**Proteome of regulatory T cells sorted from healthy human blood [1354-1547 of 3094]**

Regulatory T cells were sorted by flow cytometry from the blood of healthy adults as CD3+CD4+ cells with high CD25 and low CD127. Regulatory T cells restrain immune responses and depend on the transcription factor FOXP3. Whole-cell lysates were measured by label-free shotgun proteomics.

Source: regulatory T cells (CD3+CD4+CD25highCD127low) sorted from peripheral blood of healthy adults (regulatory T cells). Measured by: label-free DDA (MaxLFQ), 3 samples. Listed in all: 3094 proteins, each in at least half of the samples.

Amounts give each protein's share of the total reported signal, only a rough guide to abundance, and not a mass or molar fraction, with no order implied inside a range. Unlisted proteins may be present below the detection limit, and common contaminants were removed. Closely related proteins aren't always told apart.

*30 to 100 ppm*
ABI1
ACP1
ACSF3
ACTR1B
ADA
ADK
ADPRS
ADRM1
AGO1
AKAP13
ALDH6A1
AQR
ARF5
ARHGEF2
ASAH1
ATAD3A
ATP2A2
ATXN2L
BCAT2
BSG
CAMK2D
CDK11A/CDK11B
CDK5RAP3
CDK9
CHAMP1
CHCHD3
CHERP
CHMP1A
CHMP7
CKAP5
CLINT1
CLTB
COPE
COPS3
COX7C
CPSF1
CPSF7
CSRP1
CSTF1
CTSC
CUL4B
CYB5R1
DDI2
DDX47
DFFA
DIDO1
DIS3
DNAJA2
DNAJB11
DPM1
DRG1
DYNC1I2
EEA1
EIF1AY/EIF1AX
EIF3K
ELF1
ELOC
EPHX2
ETF1
FIS1
FLOT1
FLOT2
FUBP3
FYN
GABPA
GATAD2A
GCHFR
GIGYF2
GLRX3
GNAI3
GNL1
GPX4
HDDC3
HDLBP
HEXB
HIBADH
HLA-DRB1
HSDL2
HSP90AB2P
IDH1
ISOC1
ITPA
IVD
LIME1
LSM14A
LYPLA1
MAP2K3
MAPK14
MAPRE2
MCTS1
MGMT
MICAL1
MMUT
MOB3A
MSH2
MYCBP
MYG1
MYO5C
NAA10
NAA15
NAXE
NDUFA5
NDUFA8
NDUFAB1
NDUFB10
NDUFS8
NDUFV2
NFATC2
NHP2
NIF3L1
NIPSNAP2
NMT2
NOL6
NPLOC4
NRBP1
NUBP2
NUP107
NUP133
NUP160
NUP54
NXF1
OGFR
OGT
OSGEP
PAX9/PAX1
PDE12
PDLIM2
PELP1
PFAS
PFDN2
PHPT1
PLCG1
PLRG1
POLR2C
PPIH
PPP1CB
PPP1R8
PPP2R2A
PPP2R5D
PPWD1
PQBP1
PRKCH
PRKD2
PRPF3
PRPS2
PRRC2C
PTGES2
PTPN7
RAB10
RAB5B
RASA3
RBM10
RIGI
RNASEH2C
RPIA
RPS6KA5
RSU1
SEC23A
SH2D1A
SH3GLB1
SIT1
SLTM
SMARCD2
SMARCE1
SMNDC1
SNRPF
SNX1
SP100
SPCS1
SRM
SRSF11
SRSF9
STXBP2
SUGT1
SUMF2
SUMO1
SUPT6H
TACC3
TIAL1
TRAT1
TRIR
TSC22D4
TSFM
TUBB6
TXNDC17
UBA3
UBE2D3
UBXN1
UCHL3
UMPS
VAT1
VRK1
WDR44
XPO7